**APPL1 (Adaptor protein, phosphotyrosine interacting with PH domain and leucine zipper 1), Felis catus**

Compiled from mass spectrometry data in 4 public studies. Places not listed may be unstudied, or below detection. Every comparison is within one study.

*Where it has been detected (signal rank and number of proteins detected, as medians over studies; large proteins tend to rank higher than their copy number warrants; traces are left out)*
  brain  #450 of 1300 (1 study)
  renal cortex  #760 of 2600 (1 study)
  connective tissue  #930 of 1800 (1 study)
  skeletal muscle  #1200 of 2100 (1 study)
  renal medulla  #1500 of 2400 (1 study)
  oocytes  #1900 of 3200 (1 study)